== ggt (Glutathione hydrolase proenzyme), Bordetella pertussis ==

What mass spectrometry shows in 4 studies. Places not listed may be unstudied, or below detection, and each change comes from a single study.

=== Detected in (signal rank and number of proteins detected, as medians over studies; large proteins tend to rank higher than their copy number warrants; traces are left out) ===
cultured cells  rank 540 of 1500 (4 studies, 320 to 900)

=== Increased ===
hfq deletion vs wild type, both in iron-replete medium, in Bordetella pertussis Tohama I cultured in Steiner-Scholte medium: 2.4× (n=4)

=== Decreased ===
iron-depleted vs iron-replete medium, hfq mutant, in Bordetella pertussis Tohama I cultured in Steiner-Scholte medium: 1.7× (n=4)
JN1 rplN 5'-UTR mutant vs wild type, in TCA-precipitated culture supernatant of Bordetella pertussis Tohama I grown in Stainer-Scholte medium: 1.7× (n=3)